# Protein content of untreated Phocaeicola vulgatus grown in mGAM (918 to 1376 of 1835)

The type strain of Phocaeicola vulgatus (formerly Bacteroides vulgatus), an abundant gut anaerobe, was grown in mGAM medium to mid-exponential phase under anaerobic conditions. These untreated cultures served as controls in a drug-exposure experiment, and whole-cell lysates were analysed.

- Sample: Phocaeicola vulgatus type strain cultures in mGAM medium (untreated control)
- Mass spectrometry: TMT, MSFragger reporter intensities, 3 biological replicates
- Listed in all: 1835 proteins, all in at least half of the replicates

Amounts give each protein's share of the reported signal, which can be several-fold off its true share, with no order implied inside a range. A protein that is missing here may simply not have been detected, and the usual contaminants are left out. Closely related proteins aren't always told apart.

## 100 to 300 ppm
Gene name,Protein id,Description
BVU_0886,A6KYR7,Aminotransferase
BVU_1488,A6L0G1,RNA polymerase ECF-type sigma factor

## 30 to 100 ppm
Gene,Protein id,Description
argR,A6KXY8,Arginine repressor
atpE,A6L4M1,ATP synthase subunit c
bioD,A6L417,ATP-dependent dethiobiotin synthetase BioD
BVU_0002,A6KWC6,Putative oxidoreductase
BVU_0009,A6KWD3,Putative long-chain-fatty-acid-CoA ligase
BVU_0033,A6KWF7,"Two-component system sensor histidine kinase/response regulator, hybrid"
BVU_0057,A6KWH3,N-acetylglucosamine-6-phosphate deacetylase
BVU_0070,A6KWI6,Putative lipoprotein
BVU_0073,A6KWI9,DnaJ domain protein
BVU_0086,A6KWK2,Porin family protein
BVU_0100,A6KWL6,Plasmid pRiA4b ORF-3-like protein
BVU_0128,A6KWP4,Transcriptional regulator
BVU_0142,A6KWQ6,YjgP/YjgQ family permease
BVU_0147,A6KWR1,"Putative 5'-nucleotidase/2',3'-cyclic phosphodiesterase"
BVU_0157,A6KWS1,"Conserved protein, with a weak D-galactarate dehydratase/altronate hydrolase domain"
BVU_0179,A6KWU3,Beta-galactosidase
BVU_0190,A6KWV4,L-rhamnose mutarotase
BVU_0202,A6KWW6,Lipoprotein releasing system ATP-binding protein
BVU_0204,A6KWW8,Putative Na+/H+ antiporter
BVU_0210,A6KWX4,Tail specific protease domain-containing protein
BVU_0235,A6KWZ3,Putative periplasmic protein
BVU_0237,A6KWZ5,Putative cation efflux transporter
BVU_0238,A6KWZ6,Putative membrane fusion protein transporter
BVU_0248,A6KX06,Outer membrane protein beta-barrel domain-containing protein
BVU_0253,A6KX11,Phosphoadenosine phosphosulphate reductase domain-containing protein
BVU_0254,A6KX12,Putative transcriptional regulator
BVU_0264,A6KX20,Transcriptional regulator
BVU_0297,A6KX53,Putative phosphoesterase
BVU_0339,A6KX95,Putative NTP pyrophosphohydrolase
BVU_0348,A6KXA3,Biotin synthase
BVU_0349,A6KXA4,Thiamine biosynthesis protein ThiH
BVU_0371,A6KXC6,Zinc metallopeptidase
BVU_0374,A6KXC9,Bacterial surface antigen (D15) domain-containing protein
BVU_0375,A6KXD0,AsmA family protein
BVU_0380,A6KXD5,"Two-component system sensor histidine kinase, with response regulator receiver domain"
BVU_0383,A6KXD8,Ribosomal large subunit pseudouridine synthase D
BVU_0393,A6KXE7,"Glycoside hydrolase family 2, candidate beta-glycosidase"
BVU_0400,A6KXF4,PQQ-binding-like beta-propeller repeat protein
BVU_0412,A6KXG3,Thioredoxin domain-containing protein
BVU_0424,A6KXH5,Organic solvent tolerance-like N-terminal domain-containing protein
BVU_0426,A6KXH7,PpiC domain-containing protein
BVU_0427,A6KXH8,Peptidyl-prolyl cis-trans isomerase
BVU_0447,A6KXJ8,ABC transporter ATP-binding protein
BVU_0448,A6KXJ9,ABC transporter permease
BVU_0465,A6KXL1,SPOR domain-containing protein
BVU_0468,A6KXL4,Nucleotide modification associated domain-containing protein
BVU_0474,A6KXM0,TonB-like protein
BVU_0476,A6KXM2,Putative biopolymer transport protein ExbB
BVU_0483,A6KXM9,Transposase
BVU_0486,A6KXN2,ATP-dependent exonuclease sbcC
BVU_0506,A6KXQ2,"Putative outer membrane protein, probably involved in nutrient binding"
BVU_0517,A6KXR3,Dihydropteroate synthase
BVU_0528,A6KXS4,Glycosyltransferase family 2
BVU_0536,A6KXT2,Beta-galactosidase
BVU_0539,A6KXT5,"Putative outer membrane protein, probably involved in nutrient binding"
BVU_0541,A6KXT7,Putative xylanase
BVU_0544,A6KXU0,Putative integral membrane protein
BVU_0545,A6KXU1,PASTA domain-containing protein
BVU_0555,A6KXV1,Glycoside hydrolase family 92
BVU_0574,A6KXW8,Acetyl-coenzyme A synthetase
BVU_0575,A6KXW9,Transcriptional regulator
BVU_0578,A6KXX2,Aldo/keto reductase
BVU_0581,A6KXX5,Possible phosphodiesterase/nucleotide pyrophosphatase-like protein
BVU_0614,A6KY08,DUF4838 domain-containing protein
BVU_0617,A6KY11,Glycoside hydrolase family 18
BVU_0620,A6KY14,Glycoside hydrolase family 97
BVU_0621,A6KY15,Putative endonuclease/exonuclease/phosphatase family protein
BVU_0625,A6KY19,Glycoside hydrolase family 92
BVU_0634,A6KY28,"ATP-dependent Clp protease, ATP-binding subunit ClpA"
BVU_0673,A6KY65,Uncharacterized protein
BVU_0686,A6KY78,Putative UDP-GlcNAc 2-epimerase
BVU_0694,A6KY86,Putative epimerase/dehydratase
BVU_0700,A6KY92,Putative UDP-ManNAc dehydrogenase
BVU_0723,A6KYB5,RloB domain-containing protein
BVU_0747,A6KYD9,"Two-component system sensor histidine kinase/response regulator, hybrid"
BVU_0759,A6KYE9,Putative ATPase
BVU_0762,A6KYF2,"Putative outer membrane protein, probably involved in nutrient binding"
BVU_0830,A6KYL5,Outer membrane protein beta-barrel domain-containing protein
BVU_0864,A6KYP5,Riboflavin biosynthesis protein RibD
BVU_0872,A6KYQ3,pyridoxal kinase
BVU_0881,A6KYR2,"Magnesium chelatase, subunit ChlI"
BVU_0946,A6KYX7,"Putative outer membrane protein, probably involved in nutrient binding"
BVU_0951,A6KYY2,Fimbrillin family protein
BVU_0970,A6KZ01,Uncharacterized protein
BVU_0975,A6KZ06,Putative NADH dehydrogenase/NAD(P)H nitroreductase
BVU_1011,A6KZ40,3-oxoacyl-[acyl-carrier protein] reductase
BVU_1012,A6KZ41,3-oxoacyl-[acyl-carrier-protein] synthase I
BVU_1015,A6KZ44,SAM-dependent methyltransferase
BVU_1022,A6KZ51,KilA-N domain-containing protein
BVU_1033,A6KZ62,Coenzyme F390 synthetase
BVU_1036,A6KZ65,Uncharacterized protein
BVU_1038,A6KZ67,SbsA Ig-like domain-containing protein
BVU_1039,A6KZ68,Putative auxin-regulated protein
BVU_1048,A6KZ75,Putative secreted sulfatase
BVU_1054,A6KZ81,"Putative outer membrane protein, probably involved in nutrient binding"
BVU_1055,A6KZ82,SusD/RagB family nutrient-binding outer membrane lipoprotein
BVU_1057,A6KZ84,Putative anti-sigma factor
BVU_1059,A6KZ86,DUF4249 domain-containing protein
BVU_1062,A6KZ89,Putative acetyltransferase
BVU_1065,A6KZ92,3-deoxy-D-manno-octulosonic acid kinase
BVU_1066,A6KZ93,Glycosyltransferase family 2
BVU_1067,A6KZ94,Glycosyltransferase family 2
BVU_1069,A6KZ96,Glycosyltransferase family 4
BVU_1076,A6KZA3,Glycosyltransferase family 2
BVU_1079,A6KZA6,Putative sulfatase
BVU_1082,A6KZA9,"Putative outer membrane protein, probably involved in nutrient binding"
BVU_1086,A6KZB3,Putative lipoprotein
BVU_1089,A6KZB6,NAD-dependent epimerase
BVU_1101,A6KZC8,Putative metal ABC transporter substrate-binding
BVU_1160,A6KZI7,Arylsulfatase
BVU_1166,A6KZJ3,Peptidyl-prolyl cis-trans isomerase
BVU_1185,A6KZL2,Cytokinin riboside 5'-monophosphate phosphoribohydrolase
BVU_1201,A6KZM7,Outer membrane protein beta-barrel domain-containing protein
BVU_1204,A6KZN0,2-dehydropantoate 2-reductase
BVU_1208,A6KZN4,Octaprenyl-diphosphate synthase
BVU_1222,A6KZP8,YkuD domain-containing protein
BVU_1225,A6KZQ1,DUF4988 domain-containing protein
BVU_1246,A6KZS2,Glycoside hydrolase family 29
BVU_1269,A6KZU5,Putative zinc protease
BVU_1272,A6KZU8,Fructokinase
BVU_1274,A6KZV0,Aminopeptidase N
BVU_1280,A6KZV6,AAA-ATPase-like domain-containing protein
BVU_1292,A6KZW8,Dipeptidyl-peptidase
BVU_1296,A6KZX2,DUF2975 domain-containing protein
BVU_1318,A6KZZ3,"Glutamine amidotransferase, class II/dipeptidase"
BVU_1319,A6KZZ4,Phosphate butyryltransferase
BVU_1331,A6L006,HlyC/CorC family transporter
BVU_1352,A6L027,Transmembrane protein
BVU_1363,A6L038,Acetyltransferase
BVU_1365,A6L040,Beta-galactosidase
BVU_1395,A6L069,Putative cell division protein
BVU_1402,A6L076,Penicillin-binding protein
BVU_1412,A6L086,Putative peptidase
BVU_1419,A6L093,RNA polymerase sigma-54
BVU_1422,A6L096,Uridine kinase
BVU_1437,A6L0B0,Abi family protein
BVU_1438,A6L0B1,Lipoprotein
BVU_1474,A6L0E7,Putative membrane-associated HD superfamily hydrolase
BVU_1483,A6L0F6,Putative peptidase/deacetylase
BVU_1498,A6L0H1,Schlafen AlbA-2 domain-containing protein
BVU_1503,A6L0H6,Peptidase S8/S53 domain-containing protein
BVU_1532,A6L0K5,Tyrosine-protein kinase ptk
BVU_1621,A6L0T8,Putative ABC transporter ATP-binding protein
BVU_1650,A6L0W7,Putative membrane peptidase
BVU_1669,A6L0Y6,DUF3256 family protein
BVU_1675,A6L0Z2,"Putative transport related, lipoprotein"
BVU_1685,A6L102,B3/B4 tRNA-binding domain-containing protein
BVU_1700,A6L112,Low-specificity L-threonine aldolase
BVU_1705,A6L117,Rpn family recombination-promoting nuclease/putative transposase
BVU_1709,A6L121,RNA polymerase ECF-type sigma factor
BVU_1714,A6L126,Uncharacterized protein
BVU_1719,A6L131,Uracil DNA glycosylase superfamily protein
BVU_1741,A6L153,ParB domain-containing protein
BVU_1793,A6L1A5,Helicase ATP-binding domain-containing protein
BVU_1812,A6L1C4,Putative pectin degradation protein
BVU_1829,A6L1E1,"Putative DNA polymerase III, delta subunit"
BVU_1830,A6L1E2,Methylenetetrahydrofolate reductase
BVU_1831,A6L1E3,Putative phospholipid biosynthesis related protein
BVU_1839,A6L1F0,Haloacid dehalogenase-like hydrolase
BVU_1845,A6L1F6,DUF4843 domain-containing protein
BVU_1851,A6L1G2,"Putative outer membrane protein, probably involved in nutrient binding"
BVU_1853,A6L1G4,"Putative outer membrane protein, probably involved in nutrient binding"
BVU_1855,A6L1G6,"Putative outer membrane protein, probably involved in nutrient binding"
BVU_1860,A6L1H1,Glycoside hydrolase family 89
BVU_1868,A6L1H9,AAA-ATPase-like domain-containing protein
BVU_1877,A6L1I8,Putative biotin-(Acetyl-CoA carboxylase) synthetase
BVU_1900,A6L1L0,3-dehydroquinate synthase
BVU_1902,A6L1L2,Outer membrane protein beta-barrel domain-containing protein
BVU_1904,A6L1L4,Putative methyltransferase
BVU_1917,A6L1M7,Lipid-A-disaccharide synthase
BVU_1926,A6L1N5,Putative dolichol-P-glucose synthetase
BVU_1928,A6L1N7,Cytidine/deoxycytidylate deaminase
BVU_1934,A6L1P3,Putative ArgK protein
BVU_1946,A6L1Q4,N-acetyltransferase domain-containing protein
BVU_1947,A6L1Q5,Peptidase M64 N-terminal domain-containing protein
BVU_1953,A6L1R1,DUF6249 domain-containing protein
BVU_1957,A6L1R5,Thioesterase domain-containing protein
BVU_1960,A6L1R8,isocitrate dehydrogenase (NADP(+))
BVU_1968,A6L1S6,Putative ABC transporter ATP-binding protein
BVU_1972,A6L1T0,Phosphoglycolate phosphatase
BVU_1973,A6L1T1,Nitroreductase family protein
BVU_1976,A6L1T4,Oxaloacetate decarboxylase beta chain
BVU_1994,A6L1V2,Putative transport protein
BVU_1995,A6L1V3,YrdC-like domain-containing protein
BVU_1996,A6L1V4,Putative helicase
BVU_1997,A6L1V5,Putative integral membrane protein
BVU_2006,A6L1V9,3-isopropylmalate dehydratase
BVU_2013,A6L1W6,DNA helicase
BVU_2016,A6L1W9,DNA alkylation repair enzyme
BVU_2022,A6L1X5,SGNH hydrolase-type esterase domain-containing protein
BVU_2043,A6L1Z4,Putative collagenase
BVU_2045,A6L1Z6,Putative TonB-dependent outer membrane protein
BVU_2048,A6L1Z9,DUF1847 domain-containing protein
BVU_2051,A6L202,Phosphoglycerate mutase
BVU_2068,A6L219,Tetratricopeptide repeat protein
BVU_2074,A6L225,Putative phosphoesterase
BVU_2085,A6L233,Uracil-DNA glycosylase family protein
BVU_2091,A6L239,UPF0597 protein BVU_2091
BVU_2103,A6L250,Double-GTPase 1 domain-containing protein
BVU_2105,A6L252,Uncharacterized protein
BVU_2155,A6L2A2,Six-hairpin glycosidase
BVU_2170,A6L2B7,"Glycoside hydrolase family 30, candidate beta-glycosidase"
BVU_2171,A6L2B8,"Glycoside hydrolase family 2, candidate beta-glycosidase"
BVU_2207,A6L2F4,Conserved hypothetical outer membrane protein
BVU_2242,A6L2I8,"Putative transferase, DdaH family protein"
BVU_2254,A6L2J9,DUF4369 domain-containing protein
BVU_2255,A6L2K0,1-acyl-sn-glycerol-3-phosphate acyltransferase
BVU_2257,A6L2K2,5-methyltetrahydrofolate-homocysteine methyltransferase
BVU_2261,A6L2K6,DUF4136 domain-containing protein
BVU_2273,A6L2L8,Indolepyruvate oxidoreductase subunit IorA
BVU_2277,A6L2M2,ACT domain-containing protein
BVU_2280,A6L2M5,UPF0313 protein BVU_2280
BVU_2281,A6L2M6,Uncharacterized protein
BVU_2282,A6L2M7,Xanthan lyase
BVU_2290,A6L2N5,Glutaredoxin domain-containing protein
BVU_2307,A6L2Q2,Putative GFO/IDH/MocA-family oxidoreductase
BVU_2310,A6L2Q5,Ketoisovalerate oxidoreductase subunit VorA
BVU_2317,A6L2R2,Ribose 5-phosphate isomerase B
BVU_2319,A6L2R4,Xylulose kinase
BVU_2321,A6L2R6,Putative sugar epimerase/aldolase
BVU_2328,A6L2S3,Putative folylpolyglutamate synthase
BVU_2334,A6L2S9,Cytidine deaminase
BVU_2336,A6L2T1,DUF4476 domain-containing protein
BVU_2343,A6L2T8,ABC transporter permease
BVU_2346,A6L2U1,ABC transporter ATP-binding protein
BVU_2347,A6L2U2,ABC transporter permease
BVU_2358,A6L2V3,Uridine kinase
BVU_2359,A6L2V4,Stress-response A/B barrel domain-containing protein
BVU_2366,A6L2W1,"Transcriptional regulator, involved in iron uptake"
BVU_2373,A6L2W8,Endonuclease/exonuclease/phosphatase domain-containing protein
BVU_2442,A6L336,DUF4738 domain-containing protein
BVU_2443,A6L337,Putative beta-lactamase-inhibitor-like PepSY-like domain-containing protein
BVU_2453,A6L346,Uncharacterized protein
BVU_2457,A6L350,Bacterial Pleckstrin homology domain-containing protein
BVU_2460,A6L353,Lipoprotein
BVU_2461,A6L354,Putative hemolysin
BVU_2462,A6L355,Putative hemolysin
BVU_2475,A6L368,AAA+ ATPase domain-containing protein
BVU_2487,A6L380,Cyclo-malto-dextrinase C-terminal domain-containing protein
BVU_2494,A6L387,Putative NADH dehydrogenase/NAD(P)H nitroreductase
BVU_2499,A6L392,Putative dehydrogenase
BVU_2500,A6L393,DUF3843 family protein
BVU_2507,A6L3A0,Putative lipoprotein
BVU_2530,A6L3C3,Aminoglycoside phosphotransferase domain-containing protein
BVU_2541,A6L3D4,Shikimate 5-dehydrogenase
BVU_2544,A6L3D7,Phosphate starvation-inducible protein PhoH
BVU_2556,A6L3E9,Acetolactate synthase small subunit
BVU_2561,A6L3F4,Putative transmembrane CBS domain transporter
BVU_2566,A6L3F9,DUF4105 domain-containing protein
BVU_2567,A6L3G0,Putative alkaline phosphatase
BVU_2599,A6L3J0,DUF4837 family protein
BVU_2601,A6L3J2,MobA-like NTP transferase domain-containing protein
BVU_2602,A6L3J3,Glutathione synthase/Ribosomal protein S6 modification enzyme (Glutaminyl transferase)
BVU_2603,A6L3J4,CDP-alcohol phosphatidyltransferase
BVU_2607,A6L3J8,Putative ribokinase
BVU_2609,A6L3K0,Transcriptional regulator
BVU_2610,A6L3K1,Lipopolysaccharide-assembly
BVU_2623,A6L3L2,5-formyltetrahydrofolate cyclo-ligase
BVU_2626,A6L3L5,DUF4847 domain-containing protein
BVU_2633,A6L3M2,Lipoprotein
BVU_2640,A6L3M8,AAA-ATPase-like domain-containing protein
BVU_2697,A6L3T5,Putative sialic acid-specific acetylesterase II
BVU_2698,A6L3T6,DUF5703 domain-containing protein
BVU_2702,A6L3T9,Transcriptional regulator
BVU_2714,A6L3V1,Probable two-component system response regulator
BVU_2720,A6L3V6,Transcriptional regulator
BVU_2724,A6L3W0,Putative chaperone DnAJ
BVU_2734,A6L3X0,"Two-component system sensor histidine kinase, with response regulator receiver domain"
BVU_2739,A6L3X5,DUF3574 domain-containing protein
BVU_2752,A6L3Y8,Rpn family recombination-promoting nuclease/putative transposase
BVU_2754,A6L3Z0,Ferritin
BVU_2755,A6L3Z1,Putative xylanase
BVU_2757,A6L3Z3,DUF3575 domain-containing protein
BVU_2759,A6L3Z5,DUF1573 domain-containing protein
BVU_2771,A6L407,Putative iron-regulated protein A
BVU_2781,A6L415,Putative biotin synthesis protein BioC
BVU_2791,A6L423,Anaerobic C4-dicarboxylate transporter dcuB
BVU_2795,A6L427,"6-phosphogluconate dehydrogenase, decarboxylating"
BVU_2808,A6L440,Uncharacterized protein
BVU_2809,A6L441,DUF6965 domain-containing protein
BVU_2875,A6L4A3,Transcriptional regulator
BVU_2878,A6L4A6,LUD domain-containing protein
BVU_2879,A6L4A7,Pyruvate formate-lyase-activating enzyme
BVU_2911,A6L4D6,"Two-component system sensor histidine kinase/response regulator, hybrid"
BVU_2918,A6L4E3,DUF6298 domain-containing protein
BVU_2946,A6L4H1,UDP-N-acetylglucosamine 2-epimerase
BVU_2951,A6L4H6,2-C-methyl-D-erythritol 4-phosphate cytidylyltransferase
BVU_2952,A6L4H7,Putative epimerase/dehydratase
BVU_2957,A6L4I2,Rpn family recombination-promoting nuclease/putative transposase
BVU_2979,A6L4K3,Glycoside hydrolase family 95
BVU_2985,A6L4K9,Two-component system response regulator
BVU_2994,A6L4L8,ATP synthase epsilon chain
BVU_3015,A6L4N9,"Oxidoreductase, Fe-dependent alcohol dehydrogenase family"
BVU_3018,A6L4P2,Putative acylaminoacyl-peptidase
BVU_3020,A6L4P4,Putative metallo-beta-lactamase
BVU_3025,A6L4P9,Phosphohydrolase
BVU_3036,A6L4Q9,Putative patatin-like phospholipase
BVU_3047,A6L4S0,Cys-tRNA(Pro)/Cys-tRNA(Cys) deacylase
BVU_3053,A6L4S6,Altronate hydrolase
BVU_3065,A6L4T8,Putative surface membrane protein
BVU_3071,A6L4U1,Putative metallo-beta-lactamase superfamily hydrolase
BVU_3082,A6L4V2,"Decarboxylating precorrin-6y C5,15-methyltransferase"
BVU_3091,A6L4W1,Putative exported periplasmic protein
BVU_3100,A6L4X0,Cyclase family protein
BVU_3112,A6L4Y2,Putative potassium uptake protein
BVU_3114,A6L4Y4,Corrinoid adenosyltransferase
BVU_3116,A6L4Y6,Aminotransferase
BVU_3120,A6L4Y9,Bacteriophage abortive infection AbiH
BVU_3148,A6L516,Phosphoglycerate mutase
BVU_3152,A6L520,FHA domain-containing protein
BVU_3153,A6L521,SPOR domain-containing protein
BVU_3165,A6L533,DAGKc domain-containing protein
BVU_3208,A6L573,Bacteriophage CI repressor
BVU_3211,A6L576,Putative transport protein
BVU_3214,A6L579,Outer membrane protein beta-barrel domain-containing protein
BVU_3215,A6L580,Uncharacterized protein
BVU_3228,A6L593,Aminopeptidase
BVU_3240,A6L5A5,ATP-independent RNA helicase
BVU_3245,A6L5B0,"Glycoside hydrolase family 20, candidate beta-N-acetylhexosaminidase"
BVU_3249,A6L5B4,DNA recombination protein RmuC
BVU_3284,A6L5E9,Putative integration host factor IHF alpha subunit
BVU_3288,A6L5F3,VWFA domain-containing protein
BVU_3290,A6L5F5,Uncharacterized protein
BVU_3294,A6L5F9,DNA-binding protein
BVU_3295,A6L5G0,Putative universal stress protein UspA
BVU_3323,A6L5I5,YhcH/YjgK/YiaL family protein
BVU_3324,A6L5I6,DUF2461 domain-containing protein
BVU_3325,A6L5I7,Inositol-1-monophosphatase
BVU_3327,A6L5I9,Putative zinc protease
BVU_3351,A6L5L3,Putative UDP-N-acetylglucosamine 2-epimerase
BVU_3352,A6L5L4,DUF3078 domain-containing protein
BVU_3389,A6L5Q1,Putative DNA mismatch repair protein mutS
BVU_3411,A6L5S3,DUF262 domain-containing protein
BVU_3429,A6L5T9,Transcriptional regulator
BVU_3437,A6L5U7,"ABC transporter, ATP-binding protein"
BVU_3460,A6L5X0,Glutathione peroxidase
BVU_3462,A6L5X2,Two-component system response regulator
BVU_3465,A6L5X5,PD-(D/E)XK endonuclease-like domain-containing protein
BVU_3467,A6L5X7,Replicative DNA helicase
BVU_3485,A6L5Z5,Huntingtin interacting protein E-like protein
BVU_3489,A6L5Z9,DUF3244 domain-containing protein
BVU_3529,A6L639,Putative carbon-nitrogen hydrolase
BVU_3530,A6L640,Glutamine synthetase I
BVU_3544,A6L648,HEAT repeat domain-containing protein
BVU_3550,A6L654,Thiamine phosphate pyrophosphorylase
BVU_3563,A6L667,V-type ATP synthase subunit D
BVU_3583,A6L682,DAGKc domain-containing protein
BVU_3608,A6L6A7,ABC transporter permease
BVU_3609,A6L6A8,ABC transporter ATP-binding protein
BVU_3625,A6L6C2,DUF5063 domain-containing protein
BVU_3631,A6L6C8,ATP-binding protein
BVU_3639,A6L6D6,Putative sugar transporter
BVU_3645,A6L6E2,tRNA(Ile)-lysidine/2-thiocytidine synthase N-terminal domain-containing protein
BVU_3646,A6L6E3,WD40-like Beta Propeller Repeat
BVU_3650,A6L6E7,GAF domain-containing protein involved in signal transduction
BVU_3664,A6L6G1,DUF3322 and DUF2220 domain-containing protein
BVU_3665,A6L6G2,Uncharacterized protein
BVU_3668,A6L6G5,RloB domain-containing protein
BVU_3669,A6L6G6,Putative ATPase involved in transport
BVU_3687,A6L6I4,site-specific DNA-methyltransferase (adenine-specific)
BVU_3742,A6L6N9,Putative N6-adeinine specific methyltransferase
BVU_3749,A6L6P6,Helicase with SNF2 domain
BVU_3750,A6L6P7,Putative Fe-S oxidoreductase
BVU_3751,A6L6P8,Putative cellulase M and related protein
BVU_3773,A6L6S0,Putative oxidoreductase
BVU_3802,A6L6U9,Aldose 1-epimerase family protein
BVU_3807,A6L6V4,Alanine dehydrogenase
BVU_3813,A6L6W0,Putative transcriptional regulator
BVU_3819,A6L6W6,YbbR-like domain-containing protein
BVU_3825,A6L6X2,RNA-binding S4 domain-containing protein
BVU_3826,A6L6X3,HIT domain-containing protein
BVU_3871,A6L710,DUF3943 domain-containing protein
BVU_3873,A6L712,Cyclic nucleotide-binding domain-containing protein
BVU_3881,A6L720,Putative transporter
BVU_3906,A6L745,DUF4276 family protein
BVU_3907,A6L746,ATPase AAA-type core domain-containing protein
BVU_3911,A6L750,"Putative ATPase, AAA family"
BVU_3912,A6L751,Lipoprotein
BVU_3913,A6L752,Quinoprotein amine dehydrogenase
BVU_3924,A6L763,Glycosyltransferase family 26
BVU_3925,A6L764,Glycosyltransferase family 4
BVU_3928,A6L767,Glycosyltransferase family 2
BVU_3942,A6L781,Putative N-acetylglucosamine transferase
BVU_3948,A6L787,Glycosyltransferase
BVU_3950,A6L789,"dTDP-4-dehydrorhamnose 3,5-epimerase"
BVU_3954,A6L793,Xylulose kinase
BVU_3986,A6L7C5,Two-component system sensor histidine kinase
BVU_3990,A6L7C9,PNPLA domain-containing protein
BVU_3993,A6L7D2,Choloylglycine hydrolase
BVU_3996,A6L7D5,Two-component system sensor histidine kinase
BVU_4053,A6L7J1,Endonuclease
BVU_4063,A6L7K1,Bacterial lipoprotein (DUF940)
BVU_4074,A6L7L2,Putative sulfatase
BVU_4075,A6L7L3,Bacterial surface antigen (D15) domain-containing protein
BVU_4076,A6L7L4,Outer membrane efflux protein
BVU_4077,A6L7L5,"Transporter, AcrB/D/F family"
BVU_4083,A6L7M1,Putative alanyl dipeptidyl peptidase
BVU_4096,A6L7N4,Two-component system sensor histidine kinase
BVU_4100,A6L7N8,Single-stranded DNA-binding protein
BVU_4141,A6L7S9,Sialate O-acetylesterase
BVU_4170,A6L7V7,DUF262 domain-containing protein
BVU_4171,A6L7V8,DUF262 domain-containing protein
BVU_4193,A6L7Y0,Putative N-acetylmuramoyl-L-alanine amidase amiA
cobT,A6L518,Nicotinate-nucleotide--dimethylbenzimidazole phosphoribosyltransferase
cysC,A6KXG9,Adenylyl-sulfate kinase
dtd,A6KZN7,D-aminoacyl-tRNA deacylase
dut,A6L083,Deoxyuridine 5'-triphosphate nucleotidohydrolase
dxs,A6L175,1-deoxy-D-xylulose-5-phosphate synthase
engB,A6L4J3,Probable GTP-binding protein EngB
fcl,A6L784,GDP-L-fucose synthase
glmS,A6L7D9,Glutamine--fructose-6-phosphate aminotransferase [isomerizing]
hisD,A6L2V7,Histidinol dehydrogenase
hisF,A6L6Z2,Imidazole glycerol phosphate synthase subunit HisF
lipA,A6L1U8,Lipoyl synthase
menG,A6L3D5,Demethylmenaquinone methyltransferase
metAA,A6L1Z3,Homoserine O-acetyltransferase
mfd,A6L2L5,Transcription-repair-coupling factor
mgsA,A6L618,Methylglyoxal synthase
miaA1,A6KWL7,tRNA dimethylallyltransferase 1
miaA2,A6L683,tRNA dimethylallyltransferase 2
mltG,A6L7J3,Endolytic murein transglycosylase
mnmA3,A6KZV1,tRNA-specific 2-thiouridylase MnmA 3
mnmE,A6L6E8,tRNA modification GTPase MnmE
murB,A6L2I5,UDP-N-acetylenolpyruvoylglucosamine reductase
murI,A6KYQ2,Glutamate racemase
nadD,A6L0W0,Probable nicotinate-nucleotide adenylyltransferase
nadK,A6KXM4,NAD kinase
nnrD,A6L0Z7,Bifunctional NAD(P)H-hydrate repair enzyme
nth,A6L2I7,Endonuclease III
nuoI,A6L167,NADH-quinone oxidoreductase subunit I
proA,A6KXU8,Gamma-glutamyl phosphate reductase
proB,A6KXU9,Glutamate 5-kinase
queC,A6L2J2,7-cyano-7-deazaguanine synthase
queE,A6L232,7-carboxy-7-deazaguanine synthase
queH,A6L320,Epoxyqueuosine reductase QueH
radA,A6L200,DNA repair protein RadA
rimM,A6L0W6,Ribosome maturation factor RimM
rlmH,A6L2W9,Ribosomal RNA large subunit methyltransferase H
rlmN,A6L3I9,Probable dual-specificity RNA methyltransferase RlmN
rnc,A6KZ76,Ribonuclease 3
rnfE,A6L725,Ion-translocating oxidoreductase complex subunit E
rnfG,A6L726,Ion-translocating oxidoreductase complex subunit G
rnpA,A6KZL5,Ribonuclease P protein component
rsmG,A6L4P5,Ribosomal RNA small subunit methyltransferase G
rsmI,A6L1E8,Ribosomal RNA small subunit methyltransferase I
smpB,A6L3C0,SsrA-binding protein
tadA,A6L1J2,tRNA-specific adenosine deaminase
tilS,A6L4B3,tRNA(Ile)-lysidine synthase
truA,A6L3D9,tRNA pseudouridine synthase A
uvrB,A6L4R3,UvrABC system protein B
uxuA,A6L4Q8,Mannonate dehydratase

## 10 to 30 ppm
Symbol,Accession,Protein
BVU_0146,A6KWR0,5'-nucleotidase
BVU_1462,A6L0D5,DUF488 family protein
BVU_2017,A6L1X0,Putative iron uptake regulation protein
BVU_2696,A6L3T4,F5/8 type C domain-containing protein
BVU_3225,A6L590,Translocation/assembly module TamB
potA,A6L660,Spermidine/putrescine import ATP-binding protein PotA